## Canis lupus RPL35 (60S ribosomal protein L35) [A0A5F4D4E3]

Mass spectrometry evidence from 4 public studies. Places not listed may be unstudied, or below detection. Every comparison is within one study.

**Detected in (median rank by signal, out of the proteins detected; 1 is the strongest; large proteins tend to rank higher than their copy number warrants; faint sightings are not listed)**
- endothelial colony-forming cells	#580 of 7200 (1 study)
- MDCK cells (Canis lupus familiaris with Influenza A virus)	#680 of 1300 (1 study)
- SI-6 cells (Canis lupus familiaris with Influenza A virus)	#720 of 1300 (1 study)

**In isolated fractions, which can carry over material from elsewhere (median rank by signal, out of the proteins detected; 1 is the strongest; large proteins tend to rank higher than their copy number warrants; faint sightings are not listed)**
- dog uterine stromal cells, extracellular vesicles	#110 of 2200 (1 study)

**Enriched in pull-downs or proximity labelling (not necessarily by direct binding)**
- streptavidin pull-downs of APEX2 proximity-labelled proteins from MDCK-II cells | Pals1-APEX2-EGFP (0 min) vs NES-APEX2 control | 2.1× (n=4)